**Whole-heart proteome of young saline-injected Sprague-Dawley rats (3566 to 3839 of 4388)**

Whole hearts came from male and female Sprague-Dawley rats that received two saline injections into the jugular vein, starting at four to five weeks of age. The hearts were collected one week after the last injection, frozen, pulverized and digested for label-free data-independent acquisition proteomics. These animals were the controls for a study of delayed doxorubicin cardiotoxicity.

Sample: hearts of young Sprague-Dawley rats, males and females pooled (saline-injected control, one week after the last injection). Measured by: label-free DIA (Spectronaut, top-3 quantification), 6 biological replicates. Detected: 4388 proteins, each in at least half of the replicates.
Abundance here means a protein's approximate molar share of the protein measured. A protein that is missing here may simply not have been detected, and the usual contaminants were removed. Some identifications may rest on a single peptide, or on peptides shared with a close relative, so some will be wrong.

Aldehyde oxidase 3 (Aox3) [A0A0G2K1Z5]: 5.6 ppm; Ap1s1 [B5DFI3]: 5.6 ppm; Protein Red (Ik) [Q66HG8]: 5.6 ppm, seen in 5 of 6; Unconventional myosin-Id (Myo1d) [Q63357]: 5.6 ppm; Proline-rich basic protein 1 (Prob1) [F1M6Z4]: 5.6 ppm; Kinesin-like protein KIF1A (Kif1a) [F1M4A4]: 5.6 ppm; Dystonin (Dst) [D3ZC56]: 5.6 ppm; F-box only protein 3 (Fbxo3) [D4ABP9]: 5.6 ppm; Ras association (RalGDS/AF-6) and pleckstrin homology domains 1 (Raph1) [D4ADX8]: 5.6 ppm; Protein CUSTOS (Custos) [Q5I034]: 5.6 ppm; 5'-nucleotidase, cytosolic IA (Nt5c1a) [D3ZVD3]: 5.6 ppm; NBAS subunit of NRZ tethering complex (Nbas) [F1M0U5]: 5.6 ppm.
COMM domain containing 4 (Commd4) [D4A2Q7]: 5.6 ppm; Angio-associated, migratory cell protein (Aamp) [G3V7V2]: 5.6 ppm; Zinc finger protein ZPR1 (Zpr1) [D3ZWN1]: 5.6 ppm, seen in 5 of 6; LYR motif containing 1 (Lyrm1) [G3V950]: 5.6 ppm; Glutathione synthetase (Gss) [P46413]: 5.5 ppm; GPI-anchor transamidase component PIGS (Pigs) [Q5XI31]: 5.5 ppm; Smarcc1 [D3ZJU5]: 5.5 ppm; Ral GTPase-activating protein subunit beta (Ralgapb) [P86410]: 5.5 ppm; DNA ligase (Lig3) [A0A096MKE9]: 5.5 ppm; Cyclin-G-associated kinase (Gak) [P97874]: 5.5 ppm; Atlastin GTPase 2 (Atl2) [F1LQ09]: 5.5 ppm; Golgi associated, gamma adaptin ear containing, ARF binding protein 1 (Gga1) [Q5FVF3]: 5.5 ppm.
Torsin-1A-interacting protein 1 (Tor1aip1) [Q5PQX1]: 5.5 ppm; Synaptogyrin-2 (Syngr2) [O54980]: 5.5 ppm, seen in 4 of 6; Iron-sulfur cluster co-chaperone protein HscB (Hscb) [D3ZME7]: 5.5 ppm; tRNA N6-adenosine threonylcarbamoyltransferase, mitochondrial (Osgepl1) [Q4V7F3]: 5.5 ppm; Nibp protein (Nibp) [B1H266]: 5.5 ppm; Platelet endothelial cell adhesion molecule (Pecam1) [Q3SWT0]: 5.5 ppm; Protein phosphatase 1 regulatory subunit 1A (Ppp1r1a) [P19103]: 5.5 ppm; RNA-binding protein 15 (Rbm15) [M0R3Z8]: 5.5 ppm; Myomesin-3 (Myom3) [D4A228]: 5.5 ppm; Formin-like 2 (Fmnl2) [A0A0G2K132]: 5.5 ppm; Ttc7b [F1LUY5]: 5.5 ppm; Integral membrane protein 2B (Itm2b) [Q5XIE8]: 5.5 ppm.
Exocyst complex component 2 (Exoc2) [O54921]: 5.5 ppm; ATP-binding cassette sub-family B member 10, mitochondrial (Abcb10) [Q5FVL8]: 5.5 ppm; Mitochondrial amidoxime reducing component 1 (Mtarc1) [D3Z900]: 5.5 ppm; GMP reductase (Gmpr2) [A0A0G2JX25]: 5.5 ppm; Actin-related protein 10 (Actr10) [Q5M9F7]: 5.5 ppm; A-kinase anchoring protein 6 (Akap6) [G3V6M0]: 5.4 ppm; Seh1l [D4A3X0]: 5.4 ppm; F13b [F6Q1N1]: 5.4 ppm, seen in 5 of 6; Alkylglycerone-phosphate synthase (Agps) [F1M9Q8]: 5.4 ppm; Integrin subunit alpha 5 (Itga5) [A0A0G2K1E2]: 5.4 ppm; Prkce [F1LMV8]: 5.4 ppm; Protein odr-4 homolog (Odr4) [D3ZV63]: 5.4 ppm.
Mitochondrial nicotinamide adenine dinucleotide transporter SLC25A51 (Slc25a51) [Q52KK3]: 5.4 ppm; Ufm1-specific protease 2 (Ufsp2) [Q5XIB4]: 5.4 ppm; RING-type E3 ubiquitin transferase (Trim3) [G3V8D6]: 5.4 ppm; Oxysterol-binding protein (Osbpl10) [F1LWM8]: 5.4 ppm; Tubulin gamma-1 chain (Tubg1) [P83888]: 5.4 ppm; Beta-catenin-like protein 1 (Ctnnbl1) [Q4V8K2]: 5.4 ppm; COMM domain-containing protein 5 (Commd5) [G3V6K0]: 5.4 ppm; Golgin subfamily A member 2 (Golga2) [Q62839]: 5.4 ppm; Neudesin (Nenf) [Q6IUR5]: 5.3 ppm; Golga4 [A0A0G2JUE4]: 5.3 ppm; Cytoplasmic polyadenylation element binding protein 4 (Cpeb4) [D3ZKL3]: 5.3 ppm; Protein YIF1B (Yif1b) [Q6PEC3]: 5.3 ppm, seen in 5 of 6.
T-complex protein 11-like protein 2 (Tcp11l2) [Q568Z0]: 5.3 ppm; Thiamine pyrophosphokinase (Tpk1) [B5DEJ6]: 5.3 ppm; E3 ubiquitin-protein ligase HECTD3 (Hectd3) [F1LVZ9]: 5.3 ppm; Translation initiation factor eIF2B subunit epsilon (Eif2b5) [Q64350]: 5.3 ppm; Protein Niban 1 (Niban1) [Q9ESN0]: 5.3 ppm, seen in 5 of 6; Synaptobrevin homolog YKT6 (Ykt6) [Q5EGY4]: 5.3 ppm; Vesicle transport through interaction with t-SNAREs homolog 1A (Vti1a) [F1M938]: 5.3 ppm; AP-1 complex subunit gamma (Ap1g1) [B2RYN6]: 5.3 ppm; FAST kinase domain-containing protein 2, mitochondrial (Fastkd2) [Q5M7V7]: 5.3 ppm, seen in 5 of 6; Leukemia inhibitory factor receptor (Lifr) [G3V7K2]: 5.3 ppm; Spermatogenesis-defective protein 39 homolog (Vipas39) [Q5PQN6]: 5.3 ppm, seen in 5 of 6; Copper homeostasis protein cutC homolog (Cutc) [D4A6T5]: 5.2 ppm.
H(+)/Cl(-) exchange transporter 5 (Clcn5) [P51796]: 5.2 ppm; Internexin neuronal intermediate filament protein, alpha (Ina) [G3V8Q2]: 5.2 ppm; Probable E3 ubiquitin-protein ligase HERC4 (Herc4) [Q5PQN1]: 5.2 ppm; ER membrane protein complex subunit 8 (Emc8) [Q5FVL2]: 5.2 ppm; Cytoplasmic protein (Nck2) [D4A3M8]: 5.2 ppm; Ribosomal protein S6 kinase beta-1 (Rps6kb1) [P67999]: 5.2 ppm, seen in 5 of 6; ubiquitinyl hydrolase 1 (Otud4) [F1M7Q7]: 5.2 ppm; (Lyso)-N-acylphosphatidylethanolamine lipase (Abhd4) [D3ZAW4]: 5.2 ppm; Alpha-galactosidase (Gla) [D3ZJF9]: 5.2 ppm; threonine--tRNA ligase (Tars3) [Q5XI17]: 5.2 ppm, seen in 5 of 6; Metastasis associated 1 (Mta1) [A0A140TA98]: 5.2 ppm; Ubiquitin-fold modifier-conjugating enzyme 1 (ufc1-s) [B3IYD2]: 5.2 ppm.
GDH/6PGL endoplasmic bifunctional protein (H6pd) [D4A7D7]: 5.2 ppm; LOC690871 [D3ZUI9]: 5.2 ppm; Mycbp2 [D4A2D3]: 5.2 ppm; Polr1c [Q5RJK9]: 5.1 ppm, seen in 5 of 6; Dynamin-1 (Dnm1) [P21575]: 5.1 ppm; Huntingtin interacting protein 1 related (Hip1r) [F1LML7]: 5.1 ppm; Nck-associated protein 1 (Nckap1) [P55161]: 5.1 ppm; GTP binding elongation factor GUF1 (Guf1) [D3ZHF8]: 5.1 ppm; Protein LYRIC (Mtdh) [Q9Z1W6]: 5.1 ppm; Ifi47 [F1MAC0]: 5.1 ppm; Cytochrome b5 type B (Cyb5b) [P04166]: 5.1 ppm; Mitogen-activated protein kinase kinase kinase kinase (Map4k5) [D3ZHL6]: 5.1 ppm, seen in 5 of 6.
2-oxoadipate dehydrogenase complex component E1 (Dhtkd1) [Q4KLP0]: 5.1 ppm; DnaJ heat shock protein family (Hsp40) member C13 (Dnajc13) [D3ZN27]: 5.1 ppm; RWD domain-containing protein 1 (Rwdd1) [Q99ND9]: 5.1 ppm; Rad21 [Q4KLH7]: 5.1 ppm; TBC1 domain family member 1 (Tbc1d1) [D4AC16]: 5.1 ppm, seen in 4 of 6; Disco-interacting protein 2 homolog B (Dip2b) [A0A0G2JY22]: 5.1 ppm; H/ACA ribonucleoprotein complex subunit 3 (Nop10) [D3ZMP6]: 5.1 ppm; Protein farnesyltransferase/geranylgeranyltransferase type-1 subunit alpha (Fnta) [Q5RKJ4]: 5.1 ppm; Mx2 [Q499Q3]: 5.1 ppm, seen in 3 of 6; Pericentriolar material 1 (Pcm1) [A0A0G2K0X1]: 5.1 ppm; Casein kinase I isoform gamma-3 (Csnk1g3) [Q62763]: 5.1 ppm; Serine/threonine-protein kinase 24 (Stk24) [B0LT89]: 5 ppm.
Thyroid hormone receptor interactor 6 (Trip6) [B1WC42]: 5 ppm, seen in 5 of 6; Importin subunit alpha (Kpna6) [A0A0G2JZS1]: 5 ppm, seen in 5 of 6; Tissue alpha-L-fucosidase (Fuca1) [P17164]: 5 ppm; Kinectin 1 (Ktn1) [D4A4Z9]: 5 ppm; Glycerophosphocholine phosphodiesterase GPCPD1 (Gpcpd1) [A0A0G2K9B2]: 5 ppm, seen in 5 of 6; Da1-12 (Q7TP07): 5 ppm; Formin-binding protein 1 (Fnbp1) [Q8R511]: 5 ppm; Sad1 and UNC84 domain containing 1 (Get4) [F1LXF5]: 5 ppm; Ras homolog gene family, member C (Rhoc) [B2RYP0]: 5 ppm, seen in 4 of 6; Dynein light chain Tctex-type 1 (Dynlt1) [B2RYR9]: 5 ppm; Ubiquitin domain-containing protein UBFD1 (Ubfd1) [Q3MIF1]: 5 ppm; Atypical kinase COQ8B, mitochondrial (Coq8b) [Q6AY19]: 5 ppm.
Nudt10 [D3ZYH3]: 5 ppm; Negative regulator of ubiquitin-like proteins 1 (Nub1) [F7ES73]: 5 ppm; Polyunsaturated fatty acid lipoxygenase ALOX15 (Alox15) [Q02759]: 5 ppm; HIG1 hypoxia inducible domain family, member 2A (Higd2a) [B2GV65]: 5 ppm; Eukaryotic translation initiation factor 3 subunit L (Eif3l) [G3V7G9]: 5 ppm; SKI2 subunit of superkiller complex (Skic2) [A0A0G2QC02]: 4.9 ppm; Rock1 [D3ZN37]: 4.9 ppm; GA binding protein transcription factor subunit alpha (Gabpa) [D4ACQ9]: 4.9 ppm; Huntingtin interacting protein 1 (Hip1) [G3V8Y8]: 4.9 ppm; UBX domain-containing protein 4 (Ubxn4) [Q5HZY0]: 4.9 ppm; F1LUI2: 4.9 ppm; SET binding factor 1 (Sbf1) [M0RAP5]: 4.9 ppm, seen in 4 of 6.
Vesicle transport protein USE1 (Use1) [F1LQ22]: 4.9 ppm; Nuclear factor 1 (Nfic) [O70188]: 4.9 ppm, seen in 4 of 6; Constitutive coactivator of peroxisome proliferator-activated receptor gamma (Fam120b) [A0A0G2K8J8]: 4.9 ppm; Pre-mRNA-splicing factor 38B (Prpf38b) [Q6AXY7]: 4.9 ppm; Protein arginine methyltransferase NDUFAF7, mitochondrial (Ndufaf7) [Q5XI79]: 4.9 ppm; Hsp90 co-chaperone Cdc37-like 1 (Cdc37l1) [A0A0G2JYM6]: 4.9 ppm; RAS protein activator like 2 (Rasal2) [A0A0G2JTA7]: 4.8 ppm; FACT complex subunit SSRP1 (Ssrp1) [Q04931]: 4.8 ppm; High mobility group nucleosome-binding domain-containing protein 3 (Hmgn3) [Q66H40]: 4.8 ppm; Receptor protein-tyrosine kinase (Egfr) [E7CXR8]: 4.8 ppm; BOS complex subunit NCLN (Ncln) [A0A0H2UHD9]: 4.8 ppm; Tubulin--tyrosine ligase (Ttl) [G3V8C8]: 4.8 ppm.
L-aminoadipate-semialdehyde dehydrogenase-phosphopantetheinyl transferase (Aasdhppt) [B2RYJ4]: 4.8 ppm; Family with sequence similarity 169, member A (Fam169a) [D3ZKX8]: 4.8 ppm; Lpin1 [A0A0G2JW03]: 4.8 ppm; PET100 cytochrome c oxidase chaperone (Pet100) [D3ZHD3]: 4.8 ppm; Serine/threonine-protein kinase MRCK beta (Cdc42bpb) [A0A0G2KB58]: 4.8 ppm; Kpna1 [Q56R20]: 4.8 ppm; Optn [A0A0G2JUB3]: 4.8 ppm; non-specific serine/threonine protein kinase (Wnk2) [D3ZMJ7]: 4.8 ppm; Cell cycle control protein (Tmem30a) [A0A0G2JXG3]: 4.8 ppm; Secretory carrier-associated membrane protein (Scamp1) [A0A0G2K1I6]: 4.7 ppm; Aspartate--tRNA ligase, mitochondrial (Dars2) [Q3KRD0]: 4.7 ppm; Glutamine amidotransferase-like class 1 domain-containing protein 1 (Gatd1) [D3ZVI9]: 4.7 ppm.
Mitochondrial Rho GTPase 2 (Rhot2) [Q7TSA0]: 4.7 ppm; Ubiquitin carboxyl-terminal hydrolase (Usp4) [M0R851]: 4.7 ppm; Eukaryotic translation initiation factor 4 gamma, 3 (Eif4g3) [A0A0G2JY73]: 4.7 ppm; Tyrosine-protein phosphatase non-receptor type 9 (Ptpn9) [Q641Z2]: 4.7 ppm; Ribonuclease T2 (Rnaset2) [D3ZCH6]: 4.7 ppm; Proteasome subunit beta (Psmb8) [A0A023IKI3]: 4.7 ppm; C-type mannose receptor 2 (Mrc2) [Q4TU93]: 4.7 ppm; Protein tyrosine phosphatase type IVA 2 (Ptp4a2) [Q6P9X4]: 4.7 ppm; Peptide chain release factor 1-like, mitochondrial (Mtrf1l) [Q4V7E5]: 4.7 ppm; Rab3 GTPase-activating protein catalytic subunit (Rab3gap1) [A0A0G2JXA1]: 4.7 ppm; Mitochondrial inner membrane protease ATP23 (Atp23) [M0R4I7]: 4.6 ppm, seen in 4 of 6; TBC1 domain family member 13 (Tbc1d13) [D4AEG7]: 4.6 ppm.
IQ motif containing GTPase activating protein 2 (Iqgap2) [F1LW74]: 4.6 ppm; TBC1 domain family, member 15 (Tbc1d15) [F7EZ89]: 4.6 ppm; RAB11-binding protein RELCH (Relch) [D3ZJ01]: 4.6 ppm; Nucleoporin p58/p45 (Nup58) [D3ZVG3]: 4.6 ppm, seen in 5 of 6; Colgalt1 [B1H282]: 4.6 ppm; Prkab2 [A0A0G2JVK3]: 4.6 ppm; Gamma-glutamylaminecyclotransferase (Ggact) [Q4KM86]: 4.6 ppm; Globin b1 (Hbe1) [O88752]: 4.6 ppm; non-specific serine/threonine protein kinase (Nek9) [A0A0G2K8N9]: 4.6 ppm; Interleukin enhancer-binding factor 2 (Ilf2) [B2RZC6]: 4.6 ppm; Eukaryotic translation initiation factor 2 subunit 3, Y-linked (Eif2s3y) [C9WPN6]: 4.6 ppm, seen in 3 of 6; Ras-related protein Rab-35 (Rab35) [Q5U316]: 4.6 ppm.
STAM-binding protein (Stambp) [Q8R424]: 4.6 ppm; Endoplasmic reticulum membrane protein complex subunit 7 (Emc7) [D3ZQL1]: 4.6 ppm; SKI3 subunit of superkiller complex (Skic3) [D3ZL50]: 4.6 ppm; U6 snRNA-associated Sm-like protein LSm1 (Lsm1) [D3ZWB1]: 4.6 ppm; Trafficking protein particle complex subunit 12 (Trappc12) [D3ZE49]: 4.6 ppm; Reticulocalbin-2 (Rcn2) [Q62703]: 4.6 ppm; Rab GTPase-binding effector protein 2 (Rabep2) [Q62835]: 4.5 ppm; CDK5 regulatory subunit-associated protein 3 (Cdk5rap3) [Q9JLH7]: 4.5 ppm; Jupiter microtubule associated homolog 2 like 1 (Jpt2l1) [D3ZDL0]: 4.5 ppm; Calcium load-activated calcium channel (Tmco1) [Q5I0H4]: 4.5 ppm; Family with sequence similarity 114, member A1 (Fam114a1) [D4A777]: 4.5 ppm; RNA helicase (Ddx50) [D3ZG48]: 4.5 ppm, seen in 5 of 6.
Myelin basic protein (Mbp) [I7EFB0]: 4.5 ppm; Double PHD fingers 2 (Dpf2) [G3V8U3]: 4.5 ppm; Galectin-3-binding protein (Lgals3bp) [O70513]: 4.5 ppm; Diphthine--ammonia ligase (Dph6) [Q5M9F5]: 4.5 ppm; Polynucleotide kinase 3'-phosphatase (Pnkp) [A0A0G2JUH4]: 4.5 ppm; NCK interacting protein with SH3 domain (Nckipsd) [D3ZWX4]: 4.5 ppm; Alpk2 [F1LTG2]: 4.5 ppm; Tyrosine-protein phosphatase non-receptor type 23 (Ptpn23) [F1M951]: 4.5 ppm; Mitochondrial amidoxime reducing component 2 (Mtarc2) [O88994]: 4.5 ppm; Protein kinase C epsilon type (Prkce) [P09216]: 4.5 ppm; Nucleotide exchange factor SIL1 (Sil1) [Q6P6S4]: 4.5 ppm; FERM, ARHGEF and pleckstrin domain-containing protein 1 (Farp1) [F1LYQ8]: 4.5 ppm.
Dickkopf-related protein 3 (Dkk3) [B1H219]: 4.5 ppm; Protein S100-B (S100b) [P04631]: 4.5 ppm; Deoxyhypusine synthase (Dhps) [Q6AY53]: 4.5 ppm; Unconventional myosin-Ib (Myo1b) [Q05096]: 4.5 ppm; Integrator complex subunit 3 (Ints3) [D3ZUT9]: 4.5 ppm; Pik3r1 [F1LNG5]: 4.5 ppm; Mitochondrial brown fat uncoupling protein 1 (Ucp1) [P04633]: 4.4 ppm; Arhgef1 [A0A0G2K4L2]: 4.4 ppm; Ras GTPase-activating protein 1 (Rasa1) [G3V9H0]: 4.4 ppm; aldehyde dehydrogenase (NAD(+)) (Aldh1b1) [G3V7I5]: 4.4 ppm, seen in 5 of 6; Mitochondrial GTPase 1 (Mtg1) [E9PTB3]: 4.4 ppm; Endonuclease domain containing 1 (Endod1) [D3ZIP8]: 4.4 ppm, seen in 4 of 6.
Guanine nucleotide-binding protein subunit beta-4 (Gnb4) [O35353]: 4.4 ppm; ubiquitinyl hydrolase 1 (Usp19) [A0A0G2JVN4]: 4.4 ppm; Ipo11 [M0R8E8]: 4.4 ppm; Bicaudal D homolog 2 (Drosophila) (Bicd2) [Q496Z1]: 4.4 ppm; A kinase (PRKA) anchor protein 8 (Akap8) [B2GV93]: 4.4 ppm; non-specific serine/threonine protein kinase (Braf) [F1M9C3]: 4.4 ppm; Lrch1 protein (Lrch1) [B2GV98]: 4.4 ppm; Tubulin alpha-3 chain (Tuba3a) [Q68FR8]: 4.4 ppm, seen in 3 of 6; Oligosaccharyltransferase complex subunit OSTC (Ostc) [B0K025]: 4.4 ppm, seen in 3 of 6; Uveal autoantigen with coiled-coil domains and ankyrin repeats (Uaca) [A0A0G2JT68]: 4.4 ppm; Cytokine-like nuclear factor N-PAC (Glyr1) [Q5RKH0]: 4.4 ppm; Osbpl11 [B5DF74]: 4.4 ppm.
Carbonyl reductase (O35383): 4.3 ppm; Protein-L-isoaspartate O-methyltransferase domain-containing protein 1 (Pcmtd1) [D4A629]: 4.3 ppm; MIA SH3 domain ER export factor 2 (Mia2) [D3ZHI1]: 4.3 ppm, seen in 5 of 6; Vacuolar protein sorting-associated protein 41 homolog (Vps41) [D3ZVH6]: 4.3 ppm, seen in 4 of 6; Sister chromatid cohesion protein PDS5 homolog B (Pds5b) [Q6TRW4]: 4.3 ppm; mannosyl-glycoprotein endo-beta-N-acetylglucosaminidase (Engase) [D4AE03]: 4.3 ppm; F-BAR domain only protein 2 (Fcho2) [D3ZYR1]: 4.3 ppm; SUZ RNA-binding domain-containing (Szrd1) [Q5XIA2]: 4.3 ppm, seen in 5 of 6; Mitochondrial outer membrane protein SLC25A46 (Slc25a46) [Q5EB62]: 4.3 ppm, seen in 3 of 6; LLGL scribble cell polarity complex component 2 (Llgl2) [B2GV09]: 4.3 ppm; Interferon-induced, double-stranded RNA-activated protein kinase (Eif2ak2) [Q63184]: 4.3 ppm; Adaptin ear-binding coat-associated protein 2 (Necap2) [Q6P756]: 4.3 ppm.
Nuclear pore complex protein Nup88 (Nup88) [O08658]: 4.3 ppm, seen in 3 of 6; Protein phosphatase 1G (Ppm1g) [F1LNI5]: 4.3 ppm; CD48 antigen (Cd48) [P10252]: 4.3 ppm; DNA-directed RNA polymerases I, II, and III subunit RPABC1 (Polr2e) [B0BNE2]: 4.3 ppm, seen in 4 of 6; Yap1 [A0A0G2K0Y6]: 4.3 ppm; Extended synaptotagmin-2 (Esyt2) [D3ZJ32]: 4.3 ppm; Mitochondrial dicarboxylate carrier (Slc25a10) [O89035]: 4.3 ppm, seen in 5 of 6; DENN domain containing 10 (Dennd10) [F1LNS2]: 4.3 ppm; Epb41l3 [Q9JMB3]: 4.3 ppm; Rho guanine nucleotide exchange factor 10 like (Arhgef10l) [M0R7W2]: 4.2 ppm; Signal recognition particle receptor subunit alpha (Srpra) [Q3KRC3]: 4.2 ppm; Fibronectin type III and SPRY domain containing 1-like (Fsd1l) [A0A0G2JZ60]: 4.2 ppm.
Phytanoyl-CoA dioxygenase domain-containing protein 1 (Phyhd1) [Q5BJP9]: 4.2 ppm; small monomeric GTPase (Rab8b) [B0BMV5]: 4.2 ppm; N-acetylgalactosamine-6-sulfatase (Galns) [A0A0G2K4H6]: 4.2 ppm; Golgi transport 1B (Golt1b) [B0BNB0]: 4.2 ppm; MOB kinase activator 1A (Mob1a) [Q3T1J9]: 4.2 ppm; Sodium channel protein (Scn5a) [A0A0G2JWG8]: 4.2 ppm; Protein deacetylase HDAC6 (Hdac6) [A0A0G2QC41]: 4.2 ppm; Ras-related protein Ral-B (Ralb) [P36860]: 4.2 ppm; Protein phosphatase 1, regulatory subunit 3A (Ppp1r3a) [D3ZM60]: 4.2 ppm; Neural cell adhesion molecule 1 (Ncam1) [A0A0G2K0M8]: 4.2 ppm; Splicing factor 3B, subunit 6 (Sf3b6) [M0R835]: 4.2 ppm; CCM2 scaffold protein (Ccm2) [A0A0G2JZF5]: 4.2 ppm.
Sestrin 1 (Sesn1) [A0A0G2K4P1]: 4.2 ppm; Rnf31 protein (Rnf31) [B5DFI6]: 4.1 ppm; BAR/IMD domain-containing adapter protein 2 (Baiap2) [Q6GMN2]: 4.1 ppm; Signal recognition particle subunit SRP54 (Srp54) [Q6AYB5]: 4.1 ppm; Mbd3 protein (Mbd3) [B2RZ64]: 4.1 ppm; Protein scribble homolog (Scrib) [D3ZWS0]: 4.1 ppm; Taxilin alpha (Txlna) [B2GV14]: 4.1 ppm; MOB kinase activator 1B (Mob1b) [D4A1V7]: 4.1 ppm; 3-phosphoinositide-dependent protein kinase 1 (Pdpk1) [O55173]: 4.1 ppm; Cytochrome b-245 chaperone 1 (Cybc1) [Q6AYA6]: 4.1 ppm.